Homo sapiens Ras-related protein Rab-13 (RAB13) (entries 1 to 281 of 844)

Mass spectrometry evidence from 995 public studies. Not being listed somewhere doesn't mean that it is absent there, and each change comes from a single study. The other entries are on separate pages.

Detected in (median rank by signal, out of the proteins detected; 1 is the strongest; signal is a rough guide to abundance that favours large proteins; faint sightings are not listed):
placenta; #83 of 2500 (1 study)
A375R cells; #130 of 5600 (1 study)
ovary; #160 of 3600 (2 studies, 85 to 230)
tonsil; #130 of 2200 (1 study)
seminal vesicle; #160 of 1800 (1 study)
parietal cortex; #260 of 3700 (1 study)
medulla oblongata; #250 of 2900 (1 study)
SK-MEL-147 cells; #580 of 8000 (1 study)
MD55A3 cells; #610 of 7700 (1 study)
anus; #390 of 2600 (1 study)
pericytes; #660 of 6500 (1 study)
temporal lobe; #510 of 3800 (1 study)
BJ fibroblasts; #430 of 2500 (1 study)
LX-2 cells; #750 of 7300 (2 studies, 580 to 930)
BLM cells; #820 of 7700 (1 study)
proximal tubular epithelial cells; #760 of 6400 (1 study)
blood platelets; #490 of 2600 (4 studies, 180 to 870)
LN-229 cells; #520 of 2900 (1 study)
ChiPS4 cells; #610 of 3900 (1 study)
AC16 cells; #850 of 6500 (2 studies, 800 to 900)
stem cell-derived cerebral organoids; #790 of 5600 (1 study)
embryoid bodies; #910 of 7200 (1 study)
NCI-H23 cells; #800 of 5400 (2 studies, 500 to 1100)
NCI-H838 cells; #610 of 3100 (1 study)
HFE145 cells; #530 of 2400 (1 study)
semen; #460 of 1800 (1 study)
HSMM-C3 cells; #720 of 4100 (1 study)
renal proximal tubular epithelial cells (Homo sapiens with BK polyomavirus); #970 of 7500 (1 study)
pericytes (Homo sapiens with Human immunodeficiency virus 1 with Severe acute respiratory syndrome coronavirus 2); #910 of 6500 (1 study)
endothelial colony forming cells; #1000 of 8300 (1 study)
SF188 cells; #600 of 2800 (1 study)
HEK293 Flp-In cells; #1100 of 8400 (1 study)
BEAS-2B cells; #850 of 5100 (2 studies, 720 to 980)
LS174T cells; #920 of 6000 (1 study)
osteosarcoma cells; #1000 of 7100 (1 study)
iPSC-derived cardiomyocyte differentiation culture; #800 of 4400 (1 study)
KCNR cells; #1100 of 8700 (1 study)
OVSAHO cells; #870 of 5000 (1 study)
liver sinusoidal endothelial cells; #1000 of 6800 (1 study)
seminal plasma; #350 of 780 (1 study)
pericytes (Homo sapiens with Severe acute respiratory syndrome coronavirus 2); #1000 of 6500 (1 study)
renal proximal tubular epithelial cells; #1100 of 7500 (1 study)
HCC1937 cells; #810 of 4100 (1 study)
Mast97 cells; #1200 of 8700 (1 study)
MAST109 cells; #1200 of 8700 (1 study)
blood outgrowth endothelial cells; #1200 of 8300 (1 study)
fibroblasts (Homo sapiens with Human betaherpesvirus 5); #1100 of 6900 (1 study)
22Rv1 cells; #940 of 5200 (7 studies, 490 to 2300)
Ishikawa cells; #950 of 5400 (2 studies, 870 to 1000)
liver endothelial cells; #1200 of 8400 (1 study)
hepatic stellate cells; #1100 of 6400 (1 study)
astrocytes (Homo sapiens with Human immunodeficiency virus 1 with Severe acute respiratory syndrome coronavirus 2); #1000 of 5600 (1 study)
cardiac fibroblasts; #860 of 3900 (1 study)
cardiac endothelial cells; #1300 of 8400 (1 study)
Flp-In T-REx 293 cells; #1300 of 8300 (1 study)
HFFF2 cells (Homo sapiens with Human betaherpesvirus 5); #1100 of 6800 (1 study)
occipital cortex; #850 of 3800 (1 study)
foreskin fibroblasts; #990 of 5100 (2 studies, 830 to 1100)
H9 embryonic stem cells; #940 of 4600 (1 study)
WM239A cells; #1200 of 7200 (1 study)
astrocytes (Homo sapiens with Severe acute respiratory syndrome coronavirus 2); #1000 of 5600 (1 study)
NT2 cells; #1100 of 6100 (2 studies, 950 to 1200)
aortic endothelial cells; #1100 of 6100 (2 studies, 760 to 1400)
RERF-LC-KJ cells; #800 of 3300 (1 study)
RH36 cells; #920 of 4300 (1 study)
differentiated neural progenitor cells; #1100 of 5900 (1 study)
U-87 MG cells; #1000 of 5200 (4 studies, 580 to 1800)
induced hepatocytes; #1100 of 5900 (1 study)
valve interstitial cells; #1300 of 7600 (1 study)
EA.hy926 cells; #1300 of 7900 (2 studies, 1000 to 1500)
glioblastoma primary cells; #820 of 3200 (1 study)
ES-2 cells; #1000 of 4800 (1 study)
microglia; #1300 of 7200 (1 study)
skeletal muscle myotubes; #880 of 3600 (1 study)
stem cell-derived islets; #1000 of 4700 (1 study)
HT-1080 cells; #1100 of 5000 (5 studies, 780 to 1700)
MNT-1 cells; #1100 of 5800 (2 studies, 950 to 1300)
MRC-5 cells; #890 of 3500 (3 studies, 800 to 2000)
KURAMOCHI cells; #1100 of 5100 (1 study)
cultured adipocytes; #1200 of 6000 (1 study)
mesangial cells; #1200 of 6800 (1 study)
brain endothelial cells; #1400 of 8500 (1 study)
melanoma; #1300 of 7300 (3 studies, 740 to 2000)
iPSC-derived cardiac cells; #1300 of 6800 (1 study)
N/TERT-1 keratinocytes; #1300 of 6900 (1 study)
IMR-90 cells; #1300 of 7500 (1 study)
retinal pigment epithelium; #1300 of 7100 (1 study)
NCI-H1975 cells; #1200 of 5500 (2 studies, 1100 to 1200)
1BR3-hTERT cells; #1400 of 7400 (1 study)
1321N1 cells; #1600 of 11000 (1 study)
iPSC-derived endothelial cells; #1300 of 6700 (1 study)
gingival fibroblasts (Homo sapiens with Human alphaherpesvirus 1); #1100 of 5200 (1 study)
prostate cancer cells; #1500 of 8400 (2 studies, 580 to 2300)
kidney endothelial cells; #1500 of 8500 (1 study)
lung endothelial cells; #1500 of 8500 (1 study)
kidney tubular epithelial cells; #1500 of 9200 (1 study)
LPS141 cells; #1300 of 6600 (1 study)
Calu-3 cells; #1400 of 7400 (2 studies, 1100 to 1700)
T47D cells; #1100 of 4300 (8 studies, middle half 520 to 1500)
A375 cells; #1300 of 6000 (13 studies, middle half 930 to 1500)
astrocytes; #1000 of 4000 (3 studies, 560 to 1300)
alveoli; #610 of 1400 (1 study)
kidney; #1100 of 4800 (2 studies, 590 to 1700)
MelJuSo cells; #1200 of 5000 (2 studies, 950 to 1400)
telencephalic organoids; #1300 of 5900 (1 study)
cytotrophoblast progenitor cells; #890 of 2900 (1 study)
dermal fibroblasts; #1200 of 5300 (10 studies, middle half 940 to 1600)
SK-MEL-2 cells; #1300 of 6600 (1 study)
glioblastoma cells; #1400 of 6800 (4 studies, 980 to 3400)
lung microvascular endothelial cells; #1100 of 4600 (1 study)
fibroblasts; #1400 of 6800 (5 studies, 940 to 4400)
osteoblasts; #1400 of 7100 (1 study)
LN-18 cells; #820 of 2300 (1 study)
LNCaP cells; #1400 of 6300 (5 studies, 1300 to 3000)
head and neck squamous cell carcinoma tumor; #1700 of 9200 (1 study)
THP-1 macrophages; #1200 of 4800 (9 studies, middle half 850 to 1400)
prostate; #1200 of 4700 (2 studies, 300 to 2100)
articular chondrocytes; #1500 of 7200 (1 study)
NCI-H2030 cells; #1300 of 5600 (2 studies, 1200 to 1400)
vertebral bone marrow; #490 of 760 (1 study)
Calu-3 cells (Homo sapiens with Severe acute respiratory syndrome coronavirus 2); #1500 of 7400 (4 studies, 580 to 2200)
NT2-D1 cells; #1200 of 4800 (1 study)
adrenal gland; #1400 of 6300 (3 studies, 230 to 2200)
RD cells; #1600 of 7700 (2 studies, 1300 to 1800)
A431 cells; #1400 of 6200 (4 studies, 940 to 2900)
HLE-B3 cells; #1200 of 4600 (1 study)
SCC-25 cells; #1000 of 3300 (1 study)
OE19 cells; #1000 of 3200 (1 study)
SKOV3-IP1 cells; #1500 of 6300 (1 study)
JHOC-5 cells; #1500 of 6900 (2 studies, 1200 to 1900)
DAOY cells; #1400 of 5900 (2 studies, 750 to 2100)
MCF-7 cells; #1300 of 5000 (27 studies, middle half 960 to 2100)
MFM223 and MDA-MB-231 cells; #1600 of 6900 (1 study)
A673 cells; #1400 of 5900 (2 studies, 810 to 2100)
skin fibroblasts; #1200 of 4400 (7 studies, 950 to 2800)
MCF7 and T47D cells; #1600 of 7400 (1 study)
LNCaP AI cells; #1600 of 6700 (1 study)
embryonic stem cells; #1600 of 7100 (6 studies, 960 to 2500)
Flp-In 293 cells; #1700 of 7700 (1 study)
monocyte-derived macrophages; #1400 of 5000 (8 studies, middle half 1300 to 1400)
A549 cells (Homo sapiens with Influenza A virus); #1600 of 7100 (4 studies, 1400 to 1900)
A549 cells (Homo sapiens with Simian adenovirus Y25 with Severe acute respiratory syndrome coronavirus 2); #1500 of 6400 (1 study)
colon cancer cells; #1500 of 6100 (1 study)
sperm; #1300 of 4500 (6 studies, 590 to 2100)
KM12L4a cells; #1500 of 5600 (1 study)
low-grade serous ovarian carcinoma cell lines; #1400 of 5500 (1 study)
TIG-3 cells; #1600 of 6700 (1 study)
ovarian clear cell carcinoma cells; #1500 of 6100 (1 study)
umbilical vein endothelial cells; #1300 of 4100 (6 studies, 180 to 1400)
hCMEC/D3 cells; #1500 of 5500 (2 studies, 640 to 2300)
thyroid; #900 of 2100 (2 studies, 840 to 970)
induced pluripotent stem cells; #1700 of 7200 (17 studies, middle half 940 to 1900)
ARPE-19 cells; #1600 of 6600 (2 studies, 720 to 2500)
OMM2.3 cells; #1200 of 3300 (1 study)
U251 cells; #1500 of 5400 (3 studies, 1200 to 2000)
glioma stem cells; #1700 of 7000 (3 studies, 1400 to 1700)
amniotic fluid cells; #1100 of 2700 (1 study)
giant cell tumor of bone cells; #1700 of 7000 (1 study)
DU145 cells; #1600 of 6200 (2 studies, 880 to 2300)
HMC3 cells; #1800 of 8200 (1 study)
lentoid bodies; #1900 of 8700 (1 study)
blood neutrophils; #1300 of 4000 (7 studies, 340 to 2600)
Huh1 cells; #1600 of 5900 (2 studies, 1200 to 1900)
NB1 cells; #1900 of 8300 (2 studies, 1100 to 2600)
liver spheroids; #1600 of 5900 (1 study)
tumor; #1600 of 6200 (1 study)
PEO1 cells; #1600 of 6300 (1 study)
Huh7 cells (Homo sapiens with MERS coronavirus); #1700 of 6900 (1 study)
BT-20 cells; #1600 of 6000 (2 studies, 1200 to 2000)
HFFF2 cells; #1700 of 6700 (1 study)
DKFZ-BT66 cells; #1600 of 5700 (1 study)
iPSC-derived astrocytes; #1700 of 6800 (3 studies, 670 to 1900)
bile duct; #1400 of 4600 (1 study)
occipital artery; #1400 of 4200 (1 study)
H441 cells; #1800 of 7600 (3 studies, 1100 to 2700)
Huh7 cells (Homo sapiens with SARS coronavirus); #1700 of 6500 (1 study)
BT-549 cells; #1600 of 5900 (4 studies, 1000 to 2400)
3D bone model; #1200 of 3300 (1 study)
HEK293A cells; #1400 of 4400 (1 study)
451Lu cells; #1300 of 4000 (1 study)
NCI-H660 cells; #2100 of 9500 (1 study)
GSC456 glioblastoma stem cells; #1800 of 7000 (1 study)
THP-1 cells (Homo sapiens with Mycobacterium marinum); #1200 of 3100 (1 study)
OVCAR-3 cells; #2000 of 8700 (2 studies, 1900 to 2000)
keratinocytes; #1300 of 3800 (3 studies, 1200 to 2100)
SGBS preadipocytes; #1100 of 2600 (1 study)
macrophages; #1300 of 3600 (2 studies, 1000 to 1500)
liver metastasis; #1800 of 7000 (1 study)
OV231 cells; #1800 of 7200 (1 study)
PSN1 cells; #2000 of 8900 (1 study)
HAP1 cells; #1800 of 7100 (9 studies, middle half 1400 to 2500)
bladder cancer cell lines; #1500 of 4900 (1 study)
brown adipocytes; #1200 of 3100 (1 study)
RCC4 cells; #1700 of 6300 (1 study)
MDA-MB-415 cells; #1400 of 4000 (1 study)
H1299 cells; #1900 of 7300 (3 studies, 1900 to 2300)
iPSC-derived macrophages; #1500 of 4500 (4 studies, 650 to 3900)
neural progenitor cells; #1900 of 7300 (3 studies, 1500 to 3500)
thoracic aorta; #1800 of 6800 (1 study)
Huh7 cells; #1900 of 7300 (10 studies, middle half 1600 to 2500)
HK-2 cells (Homo sapiens with Severe acute respiratory syndrome coronavirus 2); #1500 of 4300 (1 study)
SK-N-SH cells (Homo sapiens with Severe acute respiratory syndrome coronavirus 2); #1500 of 4600 (1 study)
A549 cells; #1800 of 6400 (25 studies, middle half 1600 to 2100)
appendix; #1000 of 2000 (1 study)
Huh7 cells (Homo sapiens with Severe acute respiratory syndrome coronavirus 2); #2000 of 7600 (1 study)
neural stem cells; #2100 of 8400 (2 studies, 1500 to 2600)
synovial membrane; #1900 of 7000 (1 study)
SiHa cells (Homo sapiens with Human papillomavirus type 16); #1400 of 3900 (1 study)
tumor pericytes; #1700 of 5600 (1 study)
NCH82 cells; #1200 of 2600 (1 study)
lung adenocarcinoma cells; #1900 of 7100 (2 studies, 1400 to 2400)
platelets; #1300 of 3500 (5 studies, 910 to 1600)
CA1 region of hippocampus; #1700 of 5300 (1 study)
VL-17A cells; #1800 of 6100 (1 study)
THP-1 macrophages (Homo sapiens with Vaccinia virus); #2000 of 7200 (1 study)
MO3.13 cells; #1100 of 2200 (2 studies, 190 to 2000)
293T cells; #2000 of 7600 (1 study)
293T cells (Homo sapiens with Severe acute respiratory syndrome coronavirus 2); #2000 of 7600 (1 study)
coronary artery endothelial cells; #1600 of 4800 (1 study)
iPSC-derived cardiomyocytes; #1800 of 6000 (7 studies, 950 to 3000)
SW480 cells; #2000 of 6900 (7 studies, 1500 to 3800)
cerebellum; #1400 of 3800 (2 studies, 620 to 2300)
RKO cells; #1800 of 5600 (8 studies, middle half 1700 to 1900)
hTERT RPE-1 cells; #2100 of 7800 (2 studies, 1700 to 2500)
HSC-6 cells; #1300 of 3200 (1 study)
IGROV1 cells; #1700 of 5200 (1 study)
T24 cells; #2100 of 7700 (2 studies, 1600 to 2600)
dermal lymphatic endothelial cells; #1600 of 4600 (1 study)
kidney tubules; #1700 of 5000 (1 study)
HFFF-TERT fibroblasts (Homo sapiens with human cytomegalovirus); #1800 of 5800 (1 study)
LGG275 astrocytoma cells; #1700 of 5300 (1 study)
SEM cells; #2100 of 8100 (1 study)
pancreatic stellate cells; #1600 of 4200 (1 study)
perirhinal cortex; #1700 of 4900 (1 study)
NIH:OVCAR-3 cells; #1700 of 4900 (1 study)
midbrain organoids; #1900 of 6300 (1 study)
HK-2 cells; #1600 of 4600 (2 studies, 1300 to 2000)
HCT-15 cells; #1800 of 5400 (1 study)
CaOV3 cells; #1700 of 5000 (1 study)
mesenchymal stem cells; #1900 of 6300 (3 studies, 1600 to 3200)
NCI-H292 cells; #1900 of 6000 (1 study)
WI-38 cells; #1200 of 2500 (1 study)
pancreatic duct-like organoids; #1700 of 5000 (2 studies, 1200 to 2200)
mobilized peripheral blood CD34+ cells; #2200 of 8300 (1 study)
LS180 cells; #2600 of 11000 (1 study)
SH-SY5Y cells; #2100 of 7300 (14 studies, middle half 1200 to 2200)
CuFi-5 cells; #1500 of 3700 (1 study)
neuroepithelial stem cells; #1400 of 3200 (1 study)
bone marrow mesenchymal stem cells; #1600 of 4000 (3 studies, 570 to 1600)
SCC13 cells; #1600 of 4400 (1 study)
Hs 578T cells; #1900 of 5600 (2 studies, 1200 to 2600)
MDA-MB-231 cells; #1800 of 5300 (26 studies, middle half 1700 to 2300)
MKN45 cells; #1200 of 2400 (1 study)
melanoma tumor; #1300 of 2700 (1 study)
leukemic stem/progenitor cells; #2200 of 7800 (1 study)
HPNE cells; #1800 of 4900 (1 study)
HUVEC; #2000 of 6300 (6 studies, 840 to 3200)
MIA PaCa-2 cells; #1800 of 5200 (9 studies, middle half 1600 to 2200)
bone marrow stromal stem cells; #1500 of 3700 (1 study)
cardiac microtissue; #1500 of 3300 (1 study)
U2OS cells; #1900 of 5400 (17 studies, middle half 1600 to 2400)
PC-3 and PC-3M cells; #1300 of 2600 (1 study)
breast tumor; #1800 of 4600 (5 studies, 660 to 2200)
olfactory bulb; #1500 of 3300 (1 study)
Huh7 cells (Homo sapiens with Zika virus); #1100 of 1800 (1 study)
BJ-5ta cells; #2100 of 6400 (1 study)
adipose-derived stem cells; #1500 of 3100 (1 study)
neuroblastoma cells; #1600 of 3800 (1 study)
dermal microvascular endothelial cells; #2200 of 6700 (2 studies, 1600 to 2700)
circulating osteoprogenitor cells; #1400 of 2900 (1 study)
SW1463 cells; #2400 of 8600 (1 study)
limbal epithelial stem cells; #1700 of 4100 (1 study)
coronary artery smooth muscle cells; #1600 of 3600 (2 studies, 1400 to 1700)
luminal progenitor cells; #2000 of 5800 (1 study)
DKFZ-BT40 cells; #2000 of 5600 (1 study)
primary hepatocytes; #1900 of 5400 (2 studies, 1800 to 2100)
anterior lens capsule; #2000 of 5500 (1 study)
HT-29 cells; #2300 of 7500 (5 studies, 1200 to 3200)
podocytes; #1400 of 2700 (2 studies, 1300 to 1400)
sputum; #1400 of 2600 (1 study)
oral squamous cell carcinoma; #1800 of 4600 (1 study)